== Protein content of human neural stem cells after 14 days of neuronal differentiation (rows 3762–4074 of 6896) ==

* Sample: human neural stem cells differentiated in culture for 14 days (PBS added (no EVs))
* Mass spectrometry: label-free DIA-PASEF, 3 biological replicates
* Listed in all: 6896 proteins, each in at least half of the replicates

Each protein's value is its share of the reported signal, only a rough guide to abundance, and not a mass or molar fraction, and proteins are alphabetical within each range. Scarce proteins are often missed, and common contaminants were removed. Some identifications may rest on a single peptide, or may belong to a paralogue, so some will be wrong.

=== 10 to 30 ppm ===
* Long-chain-fatty-acid--CoA ligase 1 (ACSL1)
* GDP-Man:Man(3)GlcNAc(2)-PP-Dol alpha-1,2-mannosyltransferase (ALG11)
* Dolichyl pyrophosphate Man9GlcNAc2 alpha-1,3-glucosyltransferase (ALG6)
* Ankyrin repeat domain-containing protein 13D (ANKRD13D)
* Anoctamin-10 (ANO10)
* Rho GTPase-activating protein 12 (ARHGAP12)
* AT-rich interactive domain-containing protein 4B (ARID4B)
* Actin-related protein 2/3 complex subunit 1B (ARPC1B)
* Activating signal cointegrator 1 complex subunit 3 (ASCC3)
* Arginyl-tRNA--protein transferase 1 (ATE1)
* Autophagy-related protein 16-1 (ATG16L1)
* Ubiquitin-like-conjugating enzyme ATG3 (ATG3)
* Autophagy-related protein 9A (ATG9A)
* Serine-protein kinase ATM (ATM)
* ATP synthase F(0) complex subunit j, mitochondrial (ATP5MJ)
* ATP synthase mitochondrial F1 complex assembly factor 1 (ATPAF1)
* Lipid droplet-regulating VLDL assembly factor AUP1 (AUP1)
* Cell death regulator Aven (AVEN)
* Bcl-2 homologous antagonist/killer (BAK1)
* Beclin-1 (BECN1)
* Biorientation of chromosomes in cell division protein 1-like 1 (BOD1L1)
* BLOC-1-related complex subunit 6 (BORCS6)
* Lys-63-specific deubiquitinase BRCC36 (BRCC3)
* UPF0690 protein C1orf52 (C1orf52)
* Caspase activity and apoptosis inhibitor 1 (CAAP1)
* Calmodulin-regulated spectrin-associated protein 3 (CAMSAP3)
* Cullin-associated NEDD8-dissociated protein 2 (CAND2)
* Calpain-5 (CAPN5)
* Cytosolic arginine sensor for mTORC1 subunit 2 (CASTOR2)
* Voltage-dependent calcium channel beta subunit-associated regulatory protein (CBARP)
* Mitochondrial potassium channel (CCDC51)
* Coiled-coil domain-containing protein 9 (CCDC9)
* Cell division cycle protein 27 homolog (CDC27)
* Cyclin-dependent kinase 6 (CDK6)
* Threonylcarbamoyladenosine tRNA methylthiotransferase (CDKAL1)
* CDKN2AIP N-terminal-like protein (CDKN2AIPNL)
* Centrosomal protein of 135 kDa (CEP135)
* H(+)/Cl(-) exchange transporter 6 (CLCN6)
* CAP-Gly domain-containing linker protein 1 (CLIP1)
* Contactin-associated protein-like 2 (CNTNAP2)
* Conserved oligomeric Golgi complex subunit 4 (COG4)
* Conserved oligomeric Golgi complex subunit 5 (COG5)
* Conserved oligomeric Golgi complex subunit 7 (COG7)
* COMM domain-containing protein 10 (COMMD10)
* COMM domain-containing protein 3 (COMMD3)
* NADPH-dependent 3-demethoxyubiquinone 3-hydroxylase, mitochondrial (COQ7)
* Heme A synthase COX15 (COX15)
* Complexin-1 (CPLX1)
* Transcriptional repressor CTCF (CTCF)
* CTD small phosphatase-like protein 2 (CTDSPL2)
* Protein CUSTOS (CUSTOS)
* Copper homeostasis protein cutC homolog (CUTC)
* Homeobox protein cut-like 1 (CUX1)
* Pre-mRNA-splicing factor CWC22 homolog (CWC22)
* Probable ATP-dependent RNA helicase DDX41 (DDX41)
* Putative ATP-dependent RNA helicase DHX57 (DHX57)
* Disks large homolog 1 (DLG1)
* Dedicator of cytokinesis protein 11 (DOCK11)
* Diphthine methyl ester synthase (DPH5)
* Dipeptidyl peptidase 9 (DPP9)
* Nondiscriminating glutamyl-tRNA synthetase EARS2, mitochondrial (EARS2)
* Protein EFR3 homolog B (EFR3B)
* EH domain-binding protein 1 (EHBP1)
* EH domain-containing protein 4 (EHD4)
* Histone-lysine N-methyltransferase EHMT1 (EHMT1)
* Eukaryotic translation initiation factor 4E type 2 (EIF4E2)
* Elongator complex protein 3 (ELP3)
* ER membrane protein complex subunit 10 (EMC10)
* Erbin (ERBIN)
* Protein FAM162A (FAM162A)
* Protein FAM241B (FAM241B)
* F-box/LRR-repeat protein 19 (FBXL19)
* Leucine-rich repeat transmembrane protein FLRT3 (FLRT3)
* Formin-2 (FMN2)
* Protein farnesyltransferase subunit beta (FNTB)
* Protein furry homolog-like (FRYL)
* Plasma alpha-L-fucosidase (FUCA2)
* UDP-glucose 4-epimerase (GALE)
* Galactokinase (GALK1)
* ADP-ribosylation factor-binding protein GGA1 (GGA1)
* Vitamin K-dependent gamma-carboxylase (GGCX)
* Glomulin (GLMN)
* Glycerol-3-phosphate acyltransferase 4 (GPAT4)
* Protein Aster-A (GRAMD1A)
* Glutamate receptor 4 (GRIA4)
* Gasdermin-E (GSDME)
* Glutathione S-transferase theta-1 (GSTT1)
* Very-long-chain (3R)-3-hydroxyacyl-CoA dehydratase 2 (HACD2)
* 5'-deoxynucleotidase HDDC2 (HDDC2)
* Haloacid dehalogenase-like hydrolase domain-containing protein 3 (HDHD3)
* HIRA-interacting protein 3 (HIRIP3)
* HLA class I histocompatibility antigen, B alpha chain (HLA-B)
* 3-hydroxy-3-methylglutaryl-coenzyme A reductase (HMGCR)
* (3R)-3-hydroxyacyl-CoA dehydrogenase (HSD17B8)
* Putative heat shock protein HSP 90-alpha A4 (HSP90AA4P)
* Heat shock 70 kDa protein 14 (HSPA14)
* Immunoglobulin superfamily member 8 (IGSF8)
* Integrator complex subunit 10 (INTS10)
* Integrator complex subunit 12 (INTS12)
* Kelch repeat and BTB domain-containing protein 6 (KBTBD6)
* Keratinocyte-associated transmembrane protein 2 (KCT2)
* Lysine-specific histone demethylase 2 (KDM1B)
* Lysine-specific demethylase 5B (KDM5B)
* Lysine-specific demethylase 5C (KDM5C)
* Dyslexia-associated protein KIAA0319-like protein (KIAA0319L)
* Kelch-like protein 9 (KLHL9)
* L-2-hydroxyglutarate dehydrogenase, mitochondrial (L2HGDH)
* Laminin subunit beta-2 (LAMB2)
* DNA ligase 4 (LIG4)
* Lysophospholipid acyltransferase 5 (LPCAT3)
* Volume-regulated anion channel subunit LRRC8A (LRRC8A)
* Complex III assembly factor LYRM7 (LYRM7)
* Macoilin (MACO1)
* Protein MAK16 homolog (MAK16)
* Dual specificity mitogen-activated protein kinase kinase 7 (MAP2K7)
* Mitogen-activated protein kinase kinase kinase 7 (MAP3K7)
* Mitogen-activated protein kinase 12 (MAPK12)
* Mitogen-activated protein kinase 14 (MAPK14)
* MAP kinase-activated protein kinase 2 (MAPKAPK2)
* E3 ubiquitin-protein ligase MARCHF6 (MARCHF6)
* Serine/threonine-protein kinase MARK1 (MARK1)
* Microtubule-associated serine/threonine-protein kinase 1 (MAST1)
* Midasin (MDN1)
* Mediator of RNA polymerase II transcription subunit 1 (MED1)
* Mediator of RNA polymerase II transcription subunit 15 (MED15)
* Mediator of RNA polymerase II transcription subunit 30 (MED30)
* Multiple epidermal growth factor-like domains protein 10 (MEGF10)
* Methyltransferase-like 26 (METTL26)
* Alpha-1,6-mannosyl-glycoprotein 2-beta-N-acetylglucosaminyltransferase (MGAT2)
* Malonyl-CoA decarboxylase, mitochondrial (MLYCD)
* Matrix metalloproteinase-15 (MMP15)
* MMS19 nucleotide excision repair protein homolog (MMS19)
* MOB kinase activator 2 (MOB2)
* Protein MON2 homolog (MON2)
* Metallophosphoesterase MPPED2 (MPPED2)
* Large ribosomal subunit protein uL10m (MRPL10)
* Large ribosomal subunit protein bL20m (MRPL20)
* Large ribosomal subunit protein uL23m (MRPL23)
* Large ribosomal subunit protein bL35m (MRPL35)
* Large ribosomal subunit protein uL4m (MRPL4)
* Large ribosomal subunit protein mL40 (MRPL40)
* Large ribosomal subunit protein mL50 (MRPL50)
* Small ribosomal subunit protein mS34 (MRPS34)
* Small ribosomal subunit protein mS35 (MRPS35)
* Methylenetetrahydrofolate reductase (NADPH) (MTHFR)
* 5-taurinomethyluridine-[tRNA] synthase subunit MTO1, mitochondrial (MTO1)
* Myelin transcription factor 1 (MYT1)
* NEDD4-binding protein 1 (N4BP1)
* N-alpha-acetyltransferase 30 (NAA30)
* NGFI-A-binding protein 2 (NAB2)
* NF-X1-type zinc finger protein NFXL1 (NFXL1)
* Non-homologous end-joining factor 1 (NHEJ1)
* Neuroligin-3 (NLGN3)
* 60S ribosomal export protein NMD3 (NMD3)
* Nucleoside diphosphate kinase, mitochondrial (NME4)
* Nucleolar protein 10 (NOL10)
* Nucleolar protein 9 (NOP9)
* Nitric oxide synthase-interacting protein (NOSIP)
* Cytosolic 5'-nucleotidase 3A (NT5C3A)
* Nucleolar and spindle-associated protein 1 (NUSAP1)
* Nuclear valosin-containing protein-like (NVL)
* Opioid growth factor receptor (OGFR)
* Esterase OVCA2 (OVCA2)
* Phosphofurin acidic cluster sorting protein 2 (PACS2)
* Protein PAT1 homolog 1 (PATL1)
* Protocadherin-17 (PCDH17)
* Protocadherin beta-2 (PCDHB2)
* Programmed cell death protein 2-like (PDCD2L)
* PDZ and LIM domain protein 7 (PDLIM7)
* PDZ domain-containing RING finger protein 4 (PDZRN4)
* Protein PET100 homolog, mitochondrial (PET100)
* PHD finger protein 14 (PHF14)
* PHD finger protein 21B (PHF21B)
* Phosphatidylinositol 4-phosphate 3-kinase C2 domain-containing subunit beta (PIK3C2B)
* Phosphatidylinositol 3-kinase catalytic subunit type 3 (PIK3C3)
* 1-phosphatidylinositol 3-phosphate 5-kinase (PIKFYVE)
* Polyisoprenoid diphosphate/phosphate phosphohydrolase PLPP6 (PLPP6)
* Arginine/serine-rich protein PNISR (PNISR)
* Paraneoplastic antigen Ma1 (PNMA1)
* GDP-fucose protein O-fucosyltransferase 1 (POFUT1)
* DNA polymerase alpha catalytic subunit (POLA1)
* DNA polymerase subunit gamma-2 (POLG2)
* DNA-directed RNA polymerase I subunit RPA1 (POLR1A)
* DNA-directed RNA polymerases I and III subunit RPAC2 (POLR1D)
* DNA-directed RNA polymerase III subunit RPC6 (POLR3F)
* Ribonucleases P/MRP protein subunit POP1 (POP1)
* POTE ankyrin domain family member J (POTEJ)
* POU domain, class 3, transcription factor 3 (POU3F3)
* Protein phosphatase 1E (PPM1E)
* Serine/threonine-protein phosphatase 4 regulatory subunit 3B (PPP4R3B)
* Lysosomal thioesterase PPT2 (PPT2)
* Protein regulator of cytokinesis 1 (PRC1)
* Protein arginine N-methyltransferase 6 (PRMT6)
* Proteasome activator complex subunit 4 (PSME4)
* Prostaglandin reductase 3 (PTGR3)
* Tyrosine-protein phosphatase non-receptor type 12 (PTPN12)
* Receptor-type tyrosine-protein phosphatase gamma (PTPRG)
* Receptor-type tyrosine-protein phosphatase O (PTPRO)
* Pseudouridine-5'-phosphatase (PUDP)
* Pumilio homolog 3 (PUM3)
* Ras-related protein Rab-30 (RAB30)
* Rab GTPase-binding effector protein 2 (RABEP2)
* Ras association domain-containing protein 2 (RASSF2)
* Probable RNA-binding protein 23 (RBM23)
* Receptor expression-enhancing protein 3 (REEP3)
* All-trans-retinol 13,14-reductase (RETSAT)
* RAB7A-interacting MON1-CCZ1 complex subunit 1 (RIMOC1)
* E3 ubiquitin-protein ligase RING1 (RING1)
* RAD50-interacting protein 1 (RINT1)
* Rho family-interacting cell polarization regulator 1 (RIPOR1)
* Rho-related GTP-binding protein RhoE (RND3)
* E3 ubiquitin-protein ligase RNF114 (RNF114)
* E3 ubiquitin-protein ligase RNF25 (RNF25)
* RNA polymerase II-associated protein 1 (RPAP1)
* Large ribosomal subunit protein eL29 (RPL29)
* Large ribosomal subunit protein eL43 (RPL37A)
* Ribosomal protein uL30-like (RPL7L1)
* Regulatory-associated protein of mTOR (RPTOR)
* RING finger and SPRY domain-containing protein 1 (RSPRY1)
* Sterile alpha motif domain-containing protein 1 (SAMD1)
* Scavenger receptor class B member 1 (SCARB1)
* Secernin-3 (SCRN3)
* Syndecan-2 (SDC2)
* Syndecan-3 (SDC3)
* Stromal cell-derived factor 2 (SDF2)
* 45 kDa calcium-binding protein (SDF4)
* Vesicle-trafficking protein SEC22a (SEC22A)
* Sentrin-specific protease 3 (SENP3)
* Serpin B6 (SERPINB6)
* Serpin B7 (SERPINB7)
* Histone-lysine N-methyltransferase SETD1A (SETD1A)
* Actin-histidine N-methyltransferase (SETD3)
* Histone-lysine N-methyltransferase SETDB1 (SETDB1)
* Serine hydroxymethyltransferase, cytosolic (SHMT1)
* Excitatory amino acid transporter 2 (SLC1A2)
* Mitochondrial dicarboxylate carrier (SLC25A10)
* Mitochondrial basic amino acids transporter (SLC25A29)
* Sodium-coupled neutral amino acid symporter 1 (SLC38A1)
* Choline transporter-like protein 1 (SLC44A1)
* SLIT and NTRK-like protein 1 (SLITRK1)
* SWI/SNF-related matrix-associated actin-dependent regulator of chromatin subfamily D member 3 (SMARCD3)
* Protein-lysine N-trimethyltransferase SMYD5 (SMYD5)
* Smad nuclear-interacting protein 1 (SNIP1)
* Sorbin and SH3 domain-containing protein 1 (SORBS1)
* Son of sevenless homolog 1 (SOS1)
* Kinetochore protein Spc24 (SPC24)
* Protein Spindly (SPDL1)
* S1 RNA-binding domain-containing protein 1 (SRBD1)
* SRSF protein kinase 2 (SRPK2)
* Signal transducer and activator of transcription 3 (STAT3)
* Synapse-associated protein 1 (SYAP1)
* Transcription initiation factor TFIID subunit 6 (TAF6)
* TAF6-like RNA polymerase II p300/CBP-associated factor-associated factor 65 kDa subunit 6L (TAF6L)
* Transcription initiation factor TFIID subunit 7 (TAF7)
* Transport and Golgi organization protein 6 homolog (TANGO6)
* Transmembrane anterior posterior transformation protein 1 homolog (TAPT1)
* Threonine--tRNA ligase, mitochondrial (TARS2)
* TBC1 domain family member 10B (TBC1D10B)
* TBC1 domain family member 9B (TBC1D9B)
* Tubulin-specific chaperone E (TBCE)
* Dimethyladenosine transferase 1, mitochondrial (TFB1M)
* Threonine synthase-like 1 (THNSL1)
* THO complex subunit 7 (THOC7)
* Mitochondrial import inner membrane translocase subunit Tim8 B (TIMM8B)
* Translation machinery-associated protein 16 (TMA16)
* Transmembrane emp24 domain-containing protein 1 (TMED1)
* Porimin (TMEM123)
* Transmembrane protein 230 (TMEM230)
* Protein O-mannosyl-transferase TMTC4 (TMTC4)
* Transmembrane and ubiquitin-like domain-containing protein 1 (TMUB1)
* Mitochondrial import receptor subunit TOM22 homolog (TOMM22)
* EKC/KEOPS complex subunit TP53RK (TP53RK)
* TNF receptor-associated factor 6 (TRAF6)
* E3 ubiquitin-protein ligase TRIM13 (TRIM13)
* TRIO and F-actin-binding protein (TRIOBP)
* tRNA (uracil-5-)-methyltransferase homolog A (TRMT2A)
* Tetratricopeptide repeat protein 19, mitochondrial (TTC19)
* TELO2-interacting protein 1 homolog (TTI1)
* Titin (TTN)
* Gamma-taxilin (TXLNG)
* Ubiquitin-associated domain-containing protein 2 (UBAC2)
* Ubiquitin-associated protein 2 (UBAP2)
* Ubiquitin/ISG15-conjugating enzyme E2 L6 (UBE2L6)
* Ubiquitin-conjugating enzyme E2 S (UBE2S)
* Putative E3 ubiquitin-protein ligase UBR7 (UBR7)
* UBX domain-containing protein 4 (UBXN4)
* Uridine-cytidine kinase-like 1 (UCKL1)
* Upstream stimulatory factor 2 (USF2)
* Ubiquitin carboxyl-terminal hydrolase 15 (USP15)
* Ubiquitin carboxyl-terminal hydrolase 19 (USP19)
* Ubiquitin carboxyl-terminal hydrolase 22 (USP22)
* Ubiquitin carboxyl-terminal hydrolase 48 (USP48)
* Neurosecretory protein VGF (VGF)
* Vacuolar protein sorting-associated protein 52 homolog (VPS52)
* Vacuolar protein sorting-associated protein 53 homolog (VPS53)
* Vacuolar protein sorting-associated protein 8 homolog (VPS8)
* Visual system homeobox 2 (VSX2)
* von Willebrand factor A domain-containing protein 5A (VWA5A)
* WASH complex subunit 3 (WASHC3)
* WASH complex subunit 4 (WASHC4)
* WD repeat and FYVE domain-containing protein 3 (WDFY3)
* WD repeat-containing protein 13 (WDR13)
* WD repeat-containing protein 3 (WDR3)
* WD repeat-containing protein 54 (WDR54)
* tRNA (34-2'-O)-methyltransferase regulator WDR6 (WDR6)
* WD repeat-containing protein 7 (WDR7)
* Telomerase Cajal body protein 1 (WRAP53)
* XK-related protein 4 (XKR4)
* Solute carrier family 53 member 1 (XPR1)
* Protein YIPF6 (YIPF6)
* Zinc finger and BTB domain-containing protein 10 (ZBTB10)
* Zinc finger protein 687 (ZNF687)
* Protein ZNRD2 (ZNRD2)